Mus musculus Inhibin beta E chain (Inhbe)

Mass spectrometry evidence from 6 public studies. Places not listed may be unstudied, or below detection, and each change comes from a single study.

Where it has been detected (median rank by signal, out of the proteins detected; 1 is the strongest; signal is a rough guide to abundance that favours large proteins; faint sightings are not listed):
glomerulus — no. 3700 of 6300 (1 study)
kidney glomerulus — no. 5100 of 8800 (1 study)

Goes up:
CDAHFD vs regular chow, in liver of mice: 2.1× (n=6)
high-fat diet vs normal chow diet, in liver of mice: 1.6× (n=8)
proximal tubule megalin deletion vs Cre-negative control, before cardiac arrest and CPR, in 24 h urine collections from adult LRP2(fl/fl);apoE-Cre mice: 14× (n=2)

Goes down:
DSS colitis day 10 vs healthy, in decellularized extracellular matrix of colon from mice: 8× (n=5)
DSS colitis day 80 vs healthy, in decellularized extracellular matrix of colon from mice: 2.1× (n=5)

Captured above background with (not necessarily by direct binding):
RACK2 pull-down vs beads without RACK2, both with 10 uM KIKIC peptide, in pull-downs with avidin beads from mouse liver lysate: 2× (n=2)